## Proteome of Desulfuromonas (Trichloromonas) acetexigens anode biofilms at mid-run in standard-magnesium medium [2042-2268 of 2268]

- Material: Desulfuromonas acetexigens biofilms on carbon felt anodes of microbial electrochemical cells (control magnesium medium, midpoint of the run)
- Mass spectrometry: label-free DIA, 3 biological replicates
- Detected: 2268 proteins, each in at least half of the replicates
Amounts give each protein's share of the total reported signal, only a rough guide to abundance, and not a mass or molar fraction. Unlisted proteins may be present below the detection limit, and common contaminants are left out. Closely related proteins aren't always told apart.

| rank | symbol | accession | protein name | share (ppm) | found in |
| --- | --- | --- | --- | --- | --- |
| 2042 | FL622_05050 | A0A550JH68 | S8 family peptidase | 7.6 | 3/3 |
| 2043 | FL622_13515 | A0A550J7S8 | Uncharacterized protein | 7.6 | 3/3 |
| 2044 | FL622_03615 | A0A550JJ07 | DUF4878 domain-containing protein | 7.6 | 3/3 |
| 2045 | FL622_13425 | A0A550J8K9 | Radical SAM protein | 7.5 | 3/3 |
| 2046 | FL622_12750 | A0A550J992 | tRNA1(Val) (Adenine(37)-N6)-methyltransferase | 7.5 | 3/3 |
| 2047 | FL622_11795 | A0A550JAR1 | Aldehyde dehydrogenase family protein | 7.5 | 3/3 |
| 2048 | FL622_01500 | A0A550JKZ0 | DUF4236 domain-containing protein | 7.5 | 3/3 |
| 2049 | rpsQ | A0A550J7F5 | 30S ribosomal protein S17 | 7.5 | 3/3 |
| 2050 | gmk | A0A550JKT4 | Guanylate kinase | 7.5 | 3/3 |
| 2051 | FL622_07130 | A0A550JGL3 | Chemotaxis protein methyltransferase | 7.4 | 3/3 |
| 2052 | FL622_07535 | A0A550JGT4 | Anaerobic ribonucleoside-triphosphate reductase activating protein | 7.3 | 3/3 |
| 2053 | FL622_12675 | A0A550J942 | Cytochrome b | 7.3 | 3/3 |
| 2054 | FL622_08310 | A0A550JF19 | RDD domain-containing protein | 7.3 | 3/3 |
| 2055 | nrdR | A0A550JHG1 | Transcriptional repressor NrdR | 7.2 | 3/3 |
| 2056 | FL622_05890 | A0A550JHM0 | Glycosyltransferase family 2 protein | 7.1 | 3/3 |
| 2057 | FL622_03155 | A0A550JIP9 | MinD/ParA family protein | 7.1 | 2/3 |
| 2058 | FL622_12670 | A0A550J987 | Cytochrome b | 7.1 | 3/3 |
| 2059 | FL622_09850 | A0A550JDB7 | Helix-turn-helix domain-containing protein | 7 | 3/3 |
| 2060 | FL622_08145 | A0A550JEW2 | protein-glutamate O-methyltransferase | 7 | 3/3 |
| 2061 | FL622_07475 | A0A550JGU5 | Chemotaxis protein | 7 | 3/3 |
| 2062 | FL622_10420 | A0A550JB76 | Cytochrome C | 7 | 3/3 |
| 2063 | FL622_04255 | A0A550JJC1 | ComEA family DNA-binding protein | 7 | 3/3 |
| 2064 | FL622_07685 | A0A550JGW6 | Type II secretion system protein K | 6.9 | 3/3 |
| 2065 | FL622_15095 | A0A550J6B8 | Erythromycin esterase family protein | 6.9 | 3/3 |
| 2066 | FL622_04075 | A0A550JJ96 | MtrB/PioB family outer membrane beta-barrel protein | 6.8 | 3/3 |
| 2067 | cobD | A0A550JIX9 | Cobalamin biosynthesis protein CobD | 6.8 | 3/3 |
| 2068 | FL622_03305 | A0A550JIT4 | Pilus assembly protein | 6.8 | 3/3 |
| 2069 | phnD | A0A550J641 | Phosphate/phosphite/phosphonate ABC transporter substrate-binding protein | 6.8 | 3/3 |
| 2070 | FL622_10080 | A0A550JDG1 | Patatin | 6.7 | 3/3 |
| 2071 | FL622_05510 | A0A550JHH9 | U32 family peptidase | 6.6 | 3/3 |
| 2072 | FL622_05125 | A0A550JH81 | Uncharacterized protein | 6.6 | 3/3 |
| 2073 | rsmG | A0A550J5I1 | Ribosomal RNA small subunit methyltransferase G | 6.6 | 2/3 |
| 2074 | prmC | A0A550JJ37 | Release factor glutamine methyltransferase | 6.5 | 3/3 |
| 2075 | FL622_09440 | A0A550JD81 | Radical SAM protein | 6.4 | 3/3 |
| 2076 | FL622_05630 | A0A550JHH3 | Phage tail protein | 6.4 | 3/3 |
| 2077 | queE | A0A550JL18 | 7-carboxy-7-deazaguanine synthase | 6.4 | 3/3 |
| 2078 | FL622_15755 | A0A550J5V0 | HEAT repeat domain-containing protein | 6.4 | 3/3 |
| 2079 | FL622_12785 | A0A550J970 | Glycosyltransferase RgtA/B/C/D-like domain-containing protein | 6.3 | 3/3 |
| 2080 | nth | A0A550J5H4 | Endonuclease III | 6.3 | 3/3 |
| 2081 | FL622_02915 | A0A550JIN4 | Phosphate ABC transporter ATP-binding protein | 6.3 | 3/3 |
| 2082 | FL622_14070 | A0A550J7A0 | Class I SAM-dependent methyltransferase | 6.3 | 3/3 |
| 2083 | FL622_02800 | A0A550JLN4 | HDOD domain-containing protein | 6.2 | 3/3 |
| 2084 | cobQ | A0A550J3N4 | Cobyric acid synthase | 6.2 | 3/3 |
| 2085 | FL622_03160 | A0A550JIP7 | FliA/WhiG family RNA polymerase sigma factor | 6.2 | 3/3 |
| 2086 | FL622_12730 | A0A550J952 | F0F1 ATP synthase subunit gamma | 6.1 | 3/3 |
| 2087 | FL622_09405 | A0A550JCY9 | Uncharacterized protein | 6.1 | 3/3 |
| 2088 | FL622_13945 | A0A550J824 | NUDIX hydrolase | 6.1 | 3/3 |
| 2089 | FL622_08970 | A0A550JFD6 | Dabb family protein | 6 | 3/3 |
| 2090 | FL622_16590 | A0A550J518 | Lytic transglycosylase domain-containing protein | 6 | 3/3 |
| 2091 | FL622_04375 | A0A550JJD9 | histidine kinase | 6 | 3/3 |
| 2092 | FL622_08210 | A0A550JF00 | HAMP domain-containing protein | 6 | 3/3 |
| 2093 | FL622_00640 | A0A550JKH5 | Right handed beta helix domain-containing protein | 5.9 | 3/3 |
| 2094 | FL622_00495 | A0A550JKJ0 | CRISPR-associated helicase/endonuclease Cas3 | 5.9 | 3/3 |
| 2095 | FL622_16720 | A0A550J3S1 | DUF488 domain-containing protein | 5.9 | 3/3 |
| 2096 | FL622_11470 | A0A550JAH4 | Transcriptional repressor | 5.9 | 2/3 |
| 2097 | FL622_02075 | A0A550JLB4 | Pseudouridine synthase | 5.9 | 3/3 |
| 2098 | mobA | A0A550JJP5 | Molybdenum cofactor guanylyltransferase | 5.8 | 2/3 |
| 2099 | FL622_12745 | A0A550J958 | Fibronectin type-III domain-containing protein | 5.8 | 3/3 |
| 2100 | FL622_13815 | A0A550J7Z3 | J domain-containing protein | 5.8 | 2/3 |
| 2101 | FL622_02375 | A0A550JLH6 | Alpha/beta hydrolase | 5.8 | 3/3 |
| 2102 | lipA | A0A550JJ60 | Lipoyl synthase | 5.8 | 3/3 |
| 2103 | FL622_12930 | A0A550J8U4 | histidine kinase | 5.8 | 3/3 |
| 2104 | FL622_01945 | A0A550JL72 | Uncharacterized protein | 5.7 | 3/3 |
| 2105 | FL622_05595 | A0A550JHH0 | Baseplate protein J-like domain-containing protein | 5.7 | 3/3 |
| 2106 | FL622_10880 | A0A550JBN5 | Putative DNA modification/repair radical SAM protein | 5.6 | 3/3 |
| 2107 | FL622_13900 | A0A550J806 | Spermidine synthase | 5.6 | 3/3 |
| 2108 | FL622_07295 | A0A550JGZ1 | Glycoside hydrolase family 57 | 5.6 | 3/3 |
| 2109 | FL622_08425 | A0A550JF39 | Oxidoreductase | 5.5 | 3/3 |
| 2110 | FL622_14790 | A0A550J6U6 | Response regulator | 5.5 | 3/3 |
| 2111 | FL622_03640 | A0A550JJ03 | Curli production assembly/transport component CsgG | 5.5 | 3/3 |
| 2112 | FL622_14280 | A0A550J7N5 | Diguanylate cyclase | 5.5 | 3/3 |
| 2113 | FL622_11780 | A0A550JAL8 | Class I SAM-dependent methyltransferase | 5.5 | 3/3 |
| 2114 | FL622_07285 | A0A550JGQ2 | PIG-L family deacetylase | 5.5 | 3/3 |
| 2115 | FL622_08460 | A0A550JF35 | Outer membrane beta-barrel protein | 5.5 | 3/3 |
| 2116 | FL622_11745 | A0A550JAS1 | Ferritin | 5.4 | 2/3 |
| 2117 | FL622_14270 | A0A550J7K2 | 5,10-methylenetetrahydrofolate reductase | 5.4 | 2/3 |
| 2118 | FL622_10975 | A0A550JBI1 | JAB domain-containing protein | 5.4 | 2/3 |
| 2119 | FL622_07090 | A0A550JH22 | Lrp/AsnC family transcriptional regulator | 5.3 | 3/3 |
| 2120 | FL622_05925 | A0A550JHL9 | NAD(P)/FAD-dependent oxidoreductase | 5.2 | 3/3 |
| 2121 | FL622_14090 | A0A550J7A2 | SEC-C domain-containing protein | 5.2 | 2/3 |
| 2122 | FL622_04570 | A0A550JJL7 | Polysaccharide deacetylase family protein | 5.1 | 3/3 |
| 2123 | FL622_05185 | A0A550JHC3 | chorismate mutase | 5 | 2/3 |
| 2124 | FL622_16370 | A0A550J5K0 | Methyl-accepting chemotaxis protein | 5 | 3/3 |
| 2125 | FL622_09465 | A0A550JD59 | histidine kinase | 5 | 3/3 |
| 2126 | FL622_15790 | A0A550J5Z8 | YwbE family protein | 5 | 3/3 |
| 2127 | FL622_14570 | A0A550J6P7 | Superoxide dismutase | 5 | 2/3 |
| 2128 | FL622_04045 | A0A550JJ80 | Secreted protein | 4.9 | 3/3 |
| 2129 | FL622_06880 | A0A550JGF3 | DUF1295 domain-containing protein | 4.9 | 2/3 |
| 2130 | FL622_11525 | A0A550JAI2 | Radical SAM protein | 4.9 | 3/3 |
| 2131 | FL622_16495 | A0A550J517 | Four helix bundle protein | 4.9 | 3/3 |
| 2132 | FL622_13955 | A0A550J816 | LTA synthase family protein | 4.9 | 3/3 |
| 2133 | FL622_02395 | A0A550JLF4 | SAM-dependent methyltransferase | 4.9 | 3/3 |
| 2134 | FL622_07270 | A0A550JGP9 | Thiamine pyrophosphate enzyme TPP-binding domain-containing protein | 4.8 | 3/3 |
| 2135 | FL622_09815 | A0A550JDA9 | Split soret cytochrome c | 4.8 | 3/3 |
| 2136 | mobB | A0A550J7U5 | Molybdopterin-guanine dinucleotide biosynthesis protein B | 4.8 | 3/3 |
| 2137 | FL622_09265 | A0A550JFH9 | DZANK-type domain-containing protein | 4.8 | 3/3 |
| 2138 | FL622_06005 | A0A550JHP5 | DUF86 domain-containing protein | 4.8 | 3/3 |
| 2139 | FL622_05675 | A0A550JHL6 | DUF4157 domain-containing protein | 4.7 | 3/3 |
| 2140 | recQ | A0A550JFE8 | DNA helicase | 4.7 | 3/3 |
| 2141 | FL622_06815 | A0A550JGF7 | OmpA family protein | 4.6 | 3/3 |
| 2142 | FL622_02790 | A0A550JLS6 | Helix-turn-helix transcriptional regulator | 4.6 | 2/3 |
| 2143 | ispF | A0A550JBJ0 | 2-C-methyl-D-erythritol 2,4-cyclodiphosphate synthase | 4.6 | 3/3 |
| 2144 | hypE | A0A550JGT9 | Hydrogenase expression/formation protein HypE | 4.6 | 3/3 |
| 2145 | FL622_10020 | A0A550JDF8 | HAD family hydrolase | 4.5 | 2/3 |
| 2146 | FL622_02845 | A0A550JLT2 | DUF2318 domain-containing protein | 4.5 | 2/3 |
| 2147 | FL622_16740 | A0A550J3T8 | Uncharacterized protein | 4.5 | 3/3 |
| 2148 | FL622_13305 | A0A550J8R3 | Uncharacterized protein | 4.5 | 3/3 |
| 2149 | modA | A0A550JDC9 | Molybdate ABC transporter substrate-binding protein | 4.5 | 3/3 |
| 2150 | FL622_09650 | A0A550JD85 | Amino acid ABC transporter ATP-binding protein | 4.4 | 3/3 |
| 2151 | FL622_02745 | A0A550JLN1 | Tetratricopeptide repeat protein | 4.4 | 3/3 |
| 2152 | FL622_11245 | A0A550JBX8 | UPF0251 protein FL622_11245 | 4.4 | 2/3 |
| 2153 | FL622_00280 | A0A550JKB0 | Fic family protein | 4.3 | 3/3 |
| 2154 | FL622_11860 | A0A550JAU7 | Tetratricopeptide repeat protein | 4.1 | 3/3 |
| 2155 | pgaC | A0A550JD89 | Poly-beta-1,6-N-acetyl-D-glucosamine synthase | 4.1 | 3/3 |
| 2156 | FL622_00225 | A0A550JKC7 | PAS domain S-box protein | 4.1 | 3/3 |
| 2157 | FL622_15615 | A0A550J674 | Fic family protein | 4.1 | 2/3 |
| 2158 | FL622_08850 | A0A550JFB4 | Dinitrogenase iron-molybdenum cofactor biosynthesis protein | 4.1 | 3/3 |
| 2159 | FL622_12975 | A0A550J8C1 | 6-carboxyhexanoate--CoA ligase | 4.1 | 3/3 |
| 2160 | FL622_07900 | A0A550JH12 | histidine kinase | 4.1 | 3/3 |
| 2161 | FL622_04620 | A0A550JJM4 | Type II toxin-antitoxin system VapC family toxin | 4.1 | 3/3 |
| 2162 | FL622_14605 | A0A550J6Q3 | Diguanylate cyclase | 4 | 3/3 |
| 2163 | FL622_05555 | A0A550JHF7 | Polysulfide reductase | 3.9 | 2/3 |
| 2164 | FL622_05940 | A0A550JHN5 | Class I SAM-dependent methyltransferase | 3.9 | 3/3 |
| 2165 | FL622_02545 | A0A550JLI5 | Glycosyltransferase | 3.8 | 3/3 |
| 2166 | FL622_15000 | A0A550J6S0 | DUF3524 domain-containing protein | 3.8 | 3/3 |
| 2167 | mtgA | A0A550J6K4 | Biosynthetic peptidoglycan transglycosylase | 3.7 | 3/3 |
| 2168 | FL622_11405 | A0A550JAI4 | Uncharacterized protein | 3.7 | 2/3 |
| 2169 | FL622_00735 | A0A550JKK0 | HAD family hydrolase | 3.7 | 3/3 |
| 2170 | atpB | A0A550J9A1 | ATP synthase subunit a | 3.7 | 2/3 |
| 2171 | FL622_08165 | A0A550JEW4 | DEAD/DEAH box helicase | 3.7 | 2/3 |
| 2172 | selD | A0A550J6P3 | Selenide, water dikinase | 3.6 | 3/3 |
| 2173 | rqcH | A0A550JHA6 | Rqc2 homolog RqcH | 3.6 | 3/3 |
| 2174 | FL622_09730 | A0A550JD98 | Toll/interleukin-1 receptor domain-containing protein | 3.6 | 3/3 |
| 2175 | FL622_08935 | A0A550JFD7 | Type II toxin-antitoxin system RelE/ParE family toxin | 3.6 | 2/3 |
| 2176 | FL622_12475 | A0A550J905 | DUF4136 domain-containing protein | 3.6 | 3/3 |
| 2177 | holB | A0A550JL62 | DNA polymerase III subunit delta' | 3.6 | 3/3 |
| 2178 | FL622_14895 | A0A550J6X3 | histidine kinase | 3.6 | 3/3 |
| 2179 | FL622_08860 | A0A550JFB5 | Radical SAM protein | 3.5 | 3/3 |
| 2180 | FL622_12455 | A0A550J939 | Uncharacterized protein | 3.5 | 3/3 |
| 2181 | FL622_05915 | A0A550JHY1 | Decaprenyl-phosphate phosphoribosyltransferase | 3.5 | 2/3 |
| 2182 | FL622_12650 | A0A550J9F9 | DUF104 domain-containing protein | 3.5 | 3/3 |
| 2183 | FL622_07700 | A0A550JGZ8 | Prepilin-type N-terminal cleavage/methylation domain-containing protein | 3.4 | 3/3 |
| 2184 | FL622_16400 | A0A550J5C4 | Lipoprotein | 3.4 | 3/3 |
| 2185 | FL622_09995 | A0A550JDF6 | C-type cytochrome | 3.4 | 3/3 |
| 2186 | cas1c | A0A550JKH4 | CRISPR-associated endonuclease Cas1 | 3.4 | 3/3 |
| 2187 | FL622_12225 | A0A550J981 | CheW-like domain-containing protein | 3.3 | 2/3 |
| 2188 | FL622_16365 | A0A550J5J5 | EAL domain-containing protein | 3.3 | 3/3 |
| 2189 | FL622_12220 | A0A550J8Z4 | Chemotaxis protein CheW | 3.2 | 2/3 |
| 2190 | msrA | A0A550JDC0 | Peptide methionine sulfoxide reductase MsrA | 3.1 | 3/3 |
| 2191 | FL622_13730 | A0A550J7W9 | Helix-turn-helix transcriptional regulator | 3.1 | 3/3 |
| 2192 | sulP | A0A550JJK3 | Sulfate permease | 3.1 | 3/3 |
| 2193 | FL622_04325 | A0A550JJC4 | CBS domain-containing protein | 3.1 | 3/3 |
| 2194 | FL622_05150 | A0A550JH98 | DUF3427 domain-containing protein | 3.1 | 3/3 |
| 2195 | FL622_07290 | A0A550JGN2 | Methionyl-tRNA formyltransferase | 3.1 | 3/3 |
| 2196 | tsaB | A0A550JLA9 | tRNA (Adenosine(37)-N6)-threonylcarbamoyltransferase complex dimerization subunit type 1 TsaB | 2.9 | 2/3 |
| 2197 | hemW | A0A550J5I9 | Heme chaperone HemW | 2.8 | 3/3 |
| 2198 | FL622_06900 | A0A550JGF6 | Class I SAM-dependent methyltransferase | 2.8 | 3/3 |
| 2199 | FL622_00855 | A0A550JKL9 | DUF2238 domain-containing protein | 2.8 | 2/3 |
| 2200 | FL622_17135 | A0A550J2V5 | Choice-of-anchor F family protein | 2.7 | 2/3 |
| 2201 | FL622_15485 | A0A550J659 | Rhomboid family intramembrane serine protease | 2.7 | 3/3 |
| 2202 | FL622_04430 | A0A550JJE8 | SD-repeat containing protein B domain-containing protein | 2.7 | 3/3 |
| 2203 | queD | A0A550JL42 | 6-carboxy-5,6,7,8-tetrahydropterin synthase | 2.7 | 3/3 |
| 2204 | FL622_05920 | A0A550JHN7 | GtrA family protein | 2.7 | 3/3 |
| 2205 | FL622_09275 | A0A550JFI6 | Uncharacterized protein | 2.7 | 3/3 |
| 2206 | FL622_06240 | A0A550JHU1 | Phosphoesterase | 2.6 | 2/3 |
| 2207 | thpR | A0A550J6P9 | RNA 2',3'-cyclic phosphodiesterase | 2.6 | 3/3 |
| 2208 | FL622_06955 | A0A550JGH0 | Doubled CXXCH motif domain-containing protein | 2.6 | 3/3 |
| 2209 | recO | A0A550J666 | DNA repair protein RecO | 2.6 | 3/3 |
| 2210 | fdhD | A0A550J7U1 | Multifunctional fusion protein | 2.6 | 2/3 |
| 2211 | pgaB | A0A550JD91 | Poly-beta-1,6-N-acetyl-D-glucosamine N-deacetylase PgaB | 2.6 | 3/3 |
| 2212 | FL622_01610 | A0A550JL11 | 1-acyl-sn-glycerol-3-phosphate acyltransferase | 2.5 | 2/3 |
| 2213 | FL622_13300 | A0A550J8U7 | histidine kinase | 2.5 | 2/3 |
| 2214 | rnc | A0A550JKR7 | Ribonuclease 3 | 2.5 | 3/3 |
| 2215 | FL622_09155 | A0A550JFJ1 | TatD family deoxyribonuclease | 2.5 | 3/3 |
| 2216 | FL622_15730 | A0A550J5S5 | Alpha/beta fold hydrolase | 2.5 | 3/3 |
| 2217 | scpB | A0A550JKS5 | SMC-Scp complex subunit ScpB | 2.4 | 3/3 |
| 2218 | FL622_05135 | A0A550JHV2 | Restriction endonuclease | 2.4 | 3/3 |
| 2219 | FL622_13505 | A0A550J855 | HDOD domain-containing protein | 2.4 | 3/3 |
| 2220 | FL622_04020 | A0A550JJ65 | Trk system potassium uptake protein | 2.3 | 2/3 |
| 2221 | FL622_08390 | A0A550JF30 | Nucleotidyltransferase domain-containing protein | 2.3 | 2/3 |
| 2222 | bioB | A0A550JL08 | Biotin synthase | 2.2 | 3/3 |
| 2223 | FL622_08330 | A0A550JEY9 | HIT family protein | 2.1 | 2/3 |
| 2224 | vapC | A0A550JHF4 | Ribonuclease VapC | 2.1 | 2/3 |
| 2225 | FL622_00040 | A0A550JKB1 | TolC family protein | 2.1 | 3/3 |
| 2226 | FL622_08230 | A0A550JF01 | DUF2383 domain-containing protein | 2.1 | 2/3 |
| 2227 | FL622_15895 | A0A550J5Y5 | Type II toxin-antitoxin system VapC family toxin | 2 | 3/3 |
| 2228 | FL622_09145 | A0A550JFG5 | PAS domain-containing protein | 2 | 3/3 |
| 2229 | FL622_09185 | A0A550JFH4 | TolC family protein | 2 | 3/3 |
| 2230 | recX | A0A550J6I1 | Regulatory protein RecX | 1.9 | 2/3 |
| 2231 | FL622_02925 | A0A550JIL0 | ABC transporter permease subunit | 1.9 | 3/3 |
| 2232 | srkA | A0A550JJ86 | Stress response kinase A | 1.9 | 3/3 |
| 2233 | rlmB | A0A550J7I1 | 23S rRNA (Guanosine(2251)-2'-O)-methyltransferase RlmB | 1.9 | 2/3 |
| 2234 | FL622_09630 | A0A550JD34 | DUF3828 domain-containing protein | 1.9 | 2/3 |
| 2235 | cmoB | A0A550JFA3 | tRNA U34 carboxymethyltransferase | 1.9 | 3/3 |
| 2236 | FL622_10340 | A0A550JDK1 | Nucleotidyl transferase AbiEii/AbiGii toxin family protein | 1.8 | 3/3 |
| 2237 | FL622_08590 | A0A550JF49 | Nucleotidyltransferase | 1.7 | 3/3 |
| 2238 | FL622_10785 | A0A550JBD7 | BlaI/MecI/CopY family transcriptional regulator | 1.7 | 3/3 |
| 2239 | FL622_04990 | A0A550JH70 | Cation diffusion facilitator family transporter | 1.7 | 2/3 |
| 2240 | FL622_11720 | A0A550JAZ0 | Transporter | 1.7 | 3/3 |
| 2241 | FL622_09115 | A0A550JFF8 | DUF4105 domain-containing protein | 1.7 | 3/3 |
| 2242 | FL622_14095 | A0A550J799 | Type 1 glutamine amidotransferase domain-containing protein | 1.7 | 2/3 |
| 2243 | FL622_09530 | A0A550JD18 | Transporter | 1.6 | 2/3 |
| 2244 | FL622_11090 | A0A550JBJ9 | KamA family radical SAM protein | 1.6 | 3/3 |
| 2245 | FL622_12170 | A0A550J968 | GreA/GreB family elongation factor | 1.6 | 3/3 |
| 2246 | FL622_02700 | A0A550JLL5 | NUDIX hydrolase | 1.5 | 3/3 |
| 2247 | FL622_13935 | A0A550J804 | Endonuclease III domain-containing protein | 1.4 | 2/3 |
| 2248 | FL622_05065 | A0A550JHA8 | MFS transporter | 1.4 | 2/3 |
| 2249 | FL622_13790 | A0A550J7X7 | FAD-binding protein | 1.4 | 2/3 |
| 2250 | FL622_05610 | A0A550JHG4 | Phage tail protein | 1.3 | 3/3 |
| 2251 | FL622_08365 | A0A550JF05 | precorrin-2 dehydrogenase | 1.2 | 2/3 |
| 2252 | FL622_12810 | A0A550J9H6 | Cytochrome C | 1.2 | 3/3 |
| 2253 | FL622_14640 | A0A550J6Y8 | PilZ domain-containing protein | 1.2 | 2/3 |
| 2254 | FL622_07485 | A0A550JGS8 | PhnD/SsuA/transferrin family substrate-binding protein | 1.1 | 2/3 |
| 2255 | FL622_01575 | A0A550JKZ7 | Tetratricopeptide repeat protein | 1.1 | 3/3 |
| 2256 | FL622_14120 | A0A550J7A6 | WYL domain-containing protein | 1.1 | 2/3 |
| 2257 | FL622_05660 | A0A550JHI9 | Carboxypeptidase regulatory-like domain-containing protein | 0.91 | 2/3 |
| 2258 | FL622_17230 | A0A550J341 | Mutator family transposase | 0.89 | 3/3 |
| 2259 | FL622_08600 | A0A550JF71 | CDP-diacylglycerol--glycerol-3-phosphate 3-phosphatidyltransferase | 0.85 | 2/3 |
| 2260 | rnhA | A0A550JJ12 | Ribonuclease H | 0.78 | 2/3 |
| 2261 | FL622_12920 | A0A550J879 | Cadherin repeat domain-containing protein | 0.71 | 3/3 |
| 2262 | FL622_06755 | A0A550JGH7 | Radical SAM protein | 0.67 | 2/3 |
| 2263 | FL622_06190 | A0A550JHS4 | Phosphatase PAP2 family protein | 0.55 | 3/3 |
| 2264 | FL622_17175 | A0A550J2U1 | Uncharacterized protein | 0.54 | 2/3 |
| 2265 | FL622_03405 | A0A550JIY5 | Polysulfide reductase | 0.52 | 2/3 |
| 2266 | clpP | A0A550J8B8 | ATP-dependent Clp protease proteolytic subunit | 0.51 | 2/3 |
| 2267 | tatB | A0A550JFM1 | Sec-independent protein translocase protein TatA | 0.39 | 2/3 |
| 2268 | FL622_13110 | A0A550J8G7 | nitrite reductase (cytochrome | 0.33 | 2/3 |